# hldD, ADP-L-glycero-D-manno-heptose-6-epimerase, Bordetella pertussis

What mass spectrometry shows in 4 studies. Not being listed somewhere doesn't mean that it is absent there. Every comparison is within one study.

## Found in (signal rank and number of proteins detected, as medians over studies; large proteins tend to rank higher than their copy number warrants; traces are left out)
cultured cells  no. 160 of 1500 (4 studies, 140 to 450)

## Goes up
iron-depleted vs iron-replete medium, hfq mutant, in Bordetella pertussis Tohama I cultured in Steiner-Scholte medium: 2.6× (n=4)

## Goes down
hfq deletion vs wild type, both in iron-replete medium, in Bordetella pertussis Tohama I cultured in Steiner-Scholte medium: 3.4× (n=4)